Uncharacterized protein (FAM114A2) in Gallus gallus

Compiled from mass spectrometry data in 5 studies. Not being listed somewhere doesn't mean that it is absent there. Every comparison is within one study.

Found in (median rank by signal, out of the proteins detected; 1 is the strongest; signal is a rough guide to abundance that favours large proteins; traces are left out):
DT40 cells  #2500 of 6100 (1 study)
chondrogenic micromass culture  #2800 of 5900 (1 study)
bursa of Fabricius (Gallus gallus with Reticuloendotheliosis virus)  #2800 of 5600 (1 study)
brain  #3900 of 6300 (1 study)

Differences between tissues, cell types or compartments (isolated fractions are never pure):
migrasomes (collagen) vs cell body — Gallus gallus embryo cells — 1.5x lower (n=3)
migrasomes (trypsin) vs cell body — Gallus gallus embryo cells — 1.6x lower (n=2)